Title: Helicobacter pylori rplW Large ribosomal subunit protein uL23

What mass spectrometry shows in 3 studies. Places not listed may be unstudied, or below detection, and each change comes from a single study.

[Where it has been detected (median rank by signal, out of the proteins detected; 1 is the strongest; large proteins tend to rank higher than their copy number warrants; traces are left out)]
* cultured cells; rank 150 of 1100 (3 studies, 51 to 170)

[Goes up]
* shaving supernatant of live Helicobacter pylori strain J99 cells; trypsin shaving vs no trypsin, 10 min, unfixed cells: 11× (n=4)
* shaving supernatant of live Helicobacter pylori strain J99 cells; trypsin shaving vs no trypsin, 20 min, unfixed cells: 7× (n=4)
* shaving supernatant of live Helicobacter pylori strain J99 cells; trypsin shaving vs no trypsin, 30 min, unfixed cells: 5.6× (n=4)
* shaving supernatant of live Helicobacter pylori strain J99 cells; trypsin shaving vs no trypsin, 10 min, PFA-fixed cells: 2.6× (n=4)
* shaving supernatant of live Helicobacter pylori strain J99 cells; trypsin shaving vs no trypsin, 20 min, PFA-fixed cells: 2.4× (n=4)